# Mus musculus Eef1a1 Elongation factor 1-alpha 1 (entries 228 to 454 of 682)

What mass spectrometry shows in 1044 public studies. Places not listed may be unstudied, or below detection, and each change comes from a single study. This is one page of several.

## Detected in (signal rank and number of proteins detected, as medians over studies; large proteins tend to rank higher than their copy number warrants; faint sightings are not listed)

* cortical cultures: rank 30 of 2700 (2 studies, 26 to 34)
* 1-cell embryo: rank 26 of 2000 (2 studies, 25 to 28)
* splenic CD4+ T cells: rank 25 of 1700 (1 study)
* bone marrow-derived dendritic cells (Mus musculus with Murine coronavirus): rank 31 of 2600 (1 study)
* prostate: rank 34 of 3100 (2 studies, 31 to 38)
* kidney tubules: rank 49 of 6100 (2 studies, 38 to 60)
* pelvis: rank 51 of 6100 (1 study)
* small intestine epithelium: rank 43 of 4200 (2 studies, 4 to 82)
* forearm bone: rank 53 of 6400 (1 study)
* back skin dermis: rank 29 of 1900 (1 study)
* J774A.1 cells: rank 14 of 430 (1 study)
* primary hepatocytes: rank 48 of 4900 (2 studies, 14 to 82)
* cecal submucosal edema: rank 32 of 2100 (1 study)
* KP-1 cells: rank 43 of 3600 (1 study)
* alveolar type 2 cells: rank 44 of 3700 (1 study)
* brain endothelial cells: rank 40 of 3100 (7 studies, 7 to 140)
* hepatocellular carcinoma tumor: rank 24 of 1100 (1 study)
* mixed forebrain culture: rank 42 of 3300 (1 study)
* colon tuft cells: rank 21 of 830 (1 study)
* hippocampal slice culture: rank 31 of 1800 (1 study)
* bone marrow stromal cells: rank 21 of 800 (1 study)
* jejunum: rank 50 of 4500 (4 studies, 23 to 69)
* circle of Willis: rank 47 of 4000 (1 study)
* sciatic nerve: rank 43 of 3300 (3 studies, 32 to 94)
* intestinal dendritic cells: rank 18 of 580 (1 study)
* N9 microglia: rank 60 of 6300 (1 study)
* dorsal root ganglion macrophages: rank 33 of 1900 (1 study)
* morula: rank 38 of 2400 (4 studies, 18 to 70)
* PMJ2-R cells: rank 15 of 370 (1 study)
* pancreatic cancer organoids: rank 56 of 5100 (1 study)
* lung endothelial cells: rank 24 of 900 (1 study)
* lens fiber cells: rank 39 of 2300 (1 study)
* tendon: rank 39 of 2300 (3 studies, 38 to 52)
* bone marrow neutrophils: rank 50 of 3700 (4 studies, 18 to 67)
* abscess interface (Mus musculus with Staphylococcus aureus): rank 40 of 2200 (1 study)
* aorta: rank 45 of 2800 (6 studies, 14 to 59)
* MII oocytes: rank 53 of 3800 (4 studies, 23 to 78)
* late 2-cell embryo: rank 64 of 5200 (2 studies, 43 to 84)
* hypothalamus: rank 55 of 3900 (7 studies, 42 to 290)
* colon epithelium (Mus musculus with Citrobacter rodentium): rank 71 of 6300 (1 study)
* humerus: rank 14 of 240 (1 study)
* hematopoietic stem cells: rank 35 of 1500 (3 studies, 33 to 40)
* kidney cortex: rank 38 of 1800 (1 study)
* cerebellum: rank 53 of 3400 (11 studies, middle half 28 to 130)
* late 1-cell embryo: rank 68 of 5200 (2 studies, 47 to 90)
* hippocampal graft (Homo sapiens with Mus musculus): rank 84 of 7600 (1 study)
* aortic root: rank 48 of 2400 (1 study)
* spinal cord: rank 56 of 3300 (6 studies, 22 to 150)
* cerebral cortex: rank 67 of 4400 (14 studies, middle half 40 to 160)
* glomeruli: rank 100 of 9700 (1 study)
* kidney abscess (Mus musculus with Staphylococcus aureus): rank 47 of 2100 (1 study)
* brown adipose tissue: rank 56 of 3000 (10 studies, middle half 43 to 66)
* femur: rank 64 of 3700 (2 studies, 59 to 68)
* subcutaneous white adipose tissue: rank 81 of 5900 (2 studies, 24 to 140)
* aortic arch: rank 44 of 1700 (3 studies, 25 to 75)
* periodontal ligament: rank 24 of 500 (1 study)
* cortical astrocytes: rank 68 of 3900 (2 studies, 49 to 87)
* Hoxb8-derived neutrophils: rank 69 of 3900 (1 study)
* cochlea: rank 41 of 1300 (1 study)
* diaphragm: rank 91 of 6100 (1 study)
* tear fluid: rank 44 of 1300 (2 studies, 42 to 45)
* forebrain: rank 82 of 4700 (2 studies, 9 to 160)
* frontal cortex: rank 66 of 2800 (2 studies, 5 to 130)
* lung neutrophils: rank 77 of 3800 (1 study)
* colon (Mus musculus with Citrobacter rodentium): rank 86 of 4700 (1 study)
* ventral tegmental area: rank 73 of 3200 (1 study)
* Hoxb8-FL cells: rank 66 of 2600 (1 study)
* saliva: rank 69 of 2700 (1 study)
* hepatocytes: rank 89 of 3900 (5 studies, 26 to 160)
* hippocampus: rank 90 of 4000 (47 studies, middle half 50 to 160)
* heart endothelial cells: rank 41 of 820 (1 study)
* brain: rank 94 of 4200 (46 studies, middle half 55 to 250)
* skeletal muscle endothelial cells: rank 41 of 810 (1 study)
* retina: rank 80 of 3100 (15 studies, middle half 46 to 130)
* NSC-34 cells: rank 120 of 6300 (1 study)
* activated CD4+ T cells: rank 100 of 4600 (2 studies, 80 to 120)
* MC3T3 cells: rank 33 of 480 (1 study)
* dentate gyrus: rank 100 of 4700 (1 study)
* bone marrow myeloid cells: rank 27 of 300 (1 study)
* synovial fluid: rank 71 of 2000 (1 study)
* superior mesenteric artery: rank 83 of 2400 (1 study)
* cortex: rank 86 of 2500 (5 studies, 68 to 400)
* ventral mesencephalon: rank 67 of 1500 (1 study)
* colon contents: rank 10 of 32 (1 study)
* medial forebrain bundle: rank 70 of 1500 (1 study)
* corpus callosum: rank 130 of 5100 (2 studies, 75 to 190)
* full-grown oocytes: rank 110 of 3200 (2 studies, 31 to 180)
* peripheral nerve: rank 100 of 2900 (1 study)
* sperm: rank 120 of 4200 (3 studies, 90 to 190)
* Renca cells: rank 59 of 920 (1 study)
* small mesenteric artery: rank 64 of 1100 (1 study)
* hepatoma cells: rank 180 of 8600 (1 study)
* naive CD4+ T cells: rank 120 of 3500 (4 studies, 12 to 800)
* triceps brachii muscle: rank 92 of 2000 (1 study)
* rod photoreceptors: rank 69 of 1100 (1 study)
* urinary catheter (Mus musculus with Enterococcus faecalis): rank 25 of 140 (1 study)
* bronchoalveolar lavage fluid: rank 72 of 1100 (3 studies, 60 to 110)
* striatum: rank 160 of 4600 (10 studies, middle half 100 to 270)
* middle cerebral artery: rank 76 of 1100 (1 study)
* liver-recruited macrophages: rank 160 of 4600 (1 study)
* J774A.1 macrophages: rank 24 of 98 (1 study)
* caudate putamen: rank 93 of 1500 (1 study)
* myeloid-derived suppressor cells: rank 47 of 340 (1 study)
* carotid artery: rank 45 of 300 (1 study)
* left atrium: rank 200 of 5500 (1 study)
* cone photoreceptors: rank 90 of 1100 (1 study)
* mini-oocytes: rank 210 of 6000 (1 study)
* right atrium: rank 200 of 5500 (1 study)
* olfactory bulb: rank 160 of 3200 (2 studies, 110 to 210)
* amniotic fluid: rank 66 of 530 (1 study)
* dendritic cells: rank 69 of 560 (1 study)
* seminal vesicle fluid: rank 68 of 530 (2 studies, 30 to 100)
* seminal vesicle: rank 73 of 560 (1 study)
* pancreatic beta cells: rank 170 of 2700 (2 studies, 31 to 310)
* midbrain: rank 230 of 5100 (1 study)
* skeletal muscle fibers: rank 130 of 1500 (3 studies, 98 to 470)
* nucleus accumbens: rank 140 of 1700 (4 studies, 47 to 440)
* muscle: rank 220 of 3500 (3 studies, 120 to 520)
* flexor digitorum brevis muscle: rank 160 of 1700 (1 study)
* Purkinje cells: rank 210 of 2600 (1 study)
* thalamus: rank 300 of 5200 (2 studies, 89 to 500)
* muscle-tendon junction: rank 240 of 3400 (1 study)
* tibialis anterior muscle: rank 180 of 1900 (4 studies, 93 to 690)
* cerebral microvessels: rank 200 of 2300 (1 study)
* motor cortex: rank 200 of 2100 (1 study)
* prefrontal cortex: rank 350 of 5600 (4 studies, 51 to 1100)
* gonadal white adipose tissue: rank 150 of 1000 (1 study)
* renal proximal tubule cells: rank 220 of 2000 (1 study)
* ascites: rank 200 of 1500 (2 studies, 150 to 240)
* intestinal smooth muscle: rank 180 of 960 (1 study)
* intestinal villus: rank 200 of 1000 (1 study)
* blood plasma (Mus musculus with Candida albicans): rank 130 of 450 (1 study)
* skeletal muscle: rank 360 of 3200 (15 studies, middle half 54 to 570)
* soleus muscle: rank 350 of 2700 (7 studies, 260 to 520)
* gastrocnemius muscle: rank 390 of 3000 (4 studies, 170 to 800)
* heart: rank 420 of 3200 (37 studies, middle half 190 to 500)
* quadriceps muscle: rank 460 of 3100 (3 studies, 88 to 520)
* blood plasma: rank 240 of 760 (13 studies, middle half 190 to 390)
* heart left ventricle: rank 470 of 2900 (7 studies, 10 to 540)
* extensor digitorum longus muscle: rank 360 of 1600 (1 study)
* heart infarct border zone: rank 530 of 2900 (1 study)
* intestinal crypt (Paneth cell-enriched): rank 310 of 1000 (1 study)
* left ventricle: rank 720 of 4800 (5 studies, 540 to 800)
* blood serum: rank 300 of 840 (3 studies, 97 to 380)
* rectus femoris muscle: rank 570 of 2700 (1 study)
* cecal contents (microbial community with Mus musculus): rank 500 of 1800 (1 study)
* right ventricle: rank 850 of 4900 (3 studies, 520 to 1100)
* urine: rank 300 of 600 (4 studies, 180 to 340)
* cardiomyocytes: rank 500 of 1600 (4 studies, 350 to 560)
* cerebrospinal fluid: rank 610 of 2100 (2 studies, 380 to 850)
* feces (microbial community with Mus musculus): rank 430 of 680 (1 study)
* feces: rank 630 of 990 (1 study)
* bloodstream-form parasites (Trypanosoma brucei brucei with Mus musculus): rank 2800 of 5300 (1 study)
* cecal microbiota (microbial community with Mus musculus): rank 3500 of 5900 (1 study)

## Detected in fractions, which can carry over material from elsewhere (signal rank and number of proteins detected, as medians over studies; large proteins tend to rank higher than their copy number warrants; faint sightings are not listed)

* small intestinal epithelial cells, cytosol: rank 1 of 4900 (1 study)
* Neuro-2a cells, soluble fraction: rank 1 of 1300 (1 study)
* mesothelial cells, cytosol: rank 2 of 4200 (1 study)
* J774 macrophages, light membranes: rank 2 of 3100 (1 study)
* frontal cortex, synaptosomes: rank 2 of 3000 (1 study)
* embryonic stem cells, nuclear extract: rank 2 of 3200 (2 studies, 2 to 3)
* embryonic stem cells, cytosol: rank 3 of 3300 (1 study)
* bone marrow, cytoplasm: rank 5 of 7300 (1 study)
* MH-S cells, extracellular vesicles: rank 5 of 4300 (1 study)
* embryonic stem cells, nucleus: rank 5 of 4200 (3 studies, 5 to 23)
* primary myoblasts, cytoplasm: rank 5 of 3800 (1 study)
* stem cells, chromatin: rank 6 of 4600 (1 study)
* RAW264.7 cells, phagosomes: rank 5 of 2800 (1 study)
* C2C12 cells, cytoplasm: rank 8 of 6900 (1 study)
* mesothelial cells, membranes: rank 8 of 6000 (1 study)
* liver, post-nuclear supernatant: rank 7 of 3800 (1 study)
* embryonic fibroblasts, chromatin gradient fraction 3: rank 4 of 990 (1 study)
* embryonic fibroblasts, membranes: rank 8 of 3700 (1 study)
* small intestinal epithelial cells, membranes: rank 11 of 6400 (1 study)
* TKE2 cells, extracellular vesicles: rank 5 of 1200 (1 study)
* 4T1 cells, big extracellular vesicles: rank 4 of 620 (1 study)
* B16-F10 cells, protein aggregates: rank 6 of 1400 (1 study)
* liver, nuclear extract: rank 14 of 6500 (1 study)
* brain endothelial cells, extracellular vesicles: rank 13 of 4900 (1 study)
* GT1-7 cells, light organelle pellet: rank 12 of 3500 (1 study)
* embryonic fibroblasts, chromatin gradient fraction 2: rank 9 of 1900 (1 study)
* brain microvessels, microvascular fragments: rank 21 of 9100 (1 study)
* embryonic fibroblasts, cytoplasm: rank 10 of 2000 (1 study)
* bone marrow, membranes: rank 22 of 8500 (1 study)
* MIN6 cells, culture medium: rank 8 of 1100 (1 study)
* RAW264.7 cells, culture medium: rank 7 of 680 (1 study)
* T-cell blasts, T-cell immunological synaptosomes: rank 16 of 3300 (1 study)
* lung, nuclear extract: rank 24 of 7400 (1 study)
* liver, membranes: rank 17 of 3500 (1 study)
* bone marrow-derived dendritic cells, phagosomes: rank 14 of 2300 (1 study)
* cerebral cortex, cytosol: rank 27 of 8200 (1 study)
* liver, extracellular matrix: rank 16 of 2800 (1 study)
* pancreas, soluble fraction: rank 20 of 4000 (1 study)
* hippocampus, cytosol: rank 28 of 7800 (1 study)
* spleen, integral membranes: rank 15 of 2200 (1 study)
* RAW264.7 cells, exosomes: rank 9 of 790 (1 study)
* embryonic fibroblasts, chromatin gradient fraction 4: rank 14 of 1900 (1 study)
* intestinal organoids, mitochondria: rank 17 of 2700 (1 study)
* Melan-a cells, culture medium: rank 10 of 850 (1 study)
* embryonic stem cells, cell surface: rank 11 of 1000 (1 study)
* epiblast stem cells, chromatin: rank 22 of 4000 (1 study)
* inferior colliculus, synaptosome-enriched P2 fraction: rank 24 of 4700 (1 study)
* brown adipocytes, mitochondria: rank 21 of 3200 (1 study)
* astrocytes, culture medium: rank 22 of 3400 (1 study)
* 4T1 cells, extracellular vesicles: rank 13 of 1100 (1 study)
* MIN6 cells, extracellular vesicles: rank 13 of 1100 (1 study)
* embryonic stem cells, acid-extracted histones: rank 14 of 1200 (1 study)
* hepatic stellate cells, cytosol: rank 23 of 3100 (1 study)
* K7M2 cells, extracellular vesicles: rank 11 of 700 (1 study)
* induced regulatory T cells, cell surface: rank 21 of 2400 (1 study)
* cortical neuron soma, soma: rank 34 of 5800 (1 study)
* Tm1 cells, culture medium: rank 14 of 940 (1 study)
* bone marrow-derived macrophages, phagosomes: rank 22 of 2100 (1 study)
* cultured cancer cell lines, extracellular vesicles: rank 18 of 1400 (1 study)
* B16-F10 cells, extracellular vesicles: rank 18 of 1400 (2 studies, 18 to 19)
* kidney, nuclear extract: rank 44 of 7200 (1 study)
* bone marrow-derived macrophages, extracellular vesicles: rank 15 of 830 (1 study)
* GT1-7 cells, mitochondria: rank 31 of 3400 (1 study)
* cerebral cortex, synaptosomes: rank 34 of 4100 (2 studies, 22 to 46)
* cytotoxic T cells, extracellular vesicles: rank 18 of 1100 (2 studies, 17 to 18)
* embryonic stem cells, mitotic chromosomes: rank 30 of 3100 (1 study)
* hepatocytes, culture medium: rank 20 of 1400 (1 study)
* cancer-associated fibroblasts, culture medium: rank 32 of 3400 (1 study)
* T-cell blasts, exosomes: rank 32 of 3100 (1 study)
* C2C12 myotubes, culture medium: rank 20 of 1200 (1 study)
* gonadal white adipocytes, culture medium: rank 48 of 6900 (1 study)
* early differentiated embryonic stem cells, chromatin: rank 40 of 4200 (1 study)
* E0771 LM2 cells, plasma membrane: rank 36 of 3300 (1 study)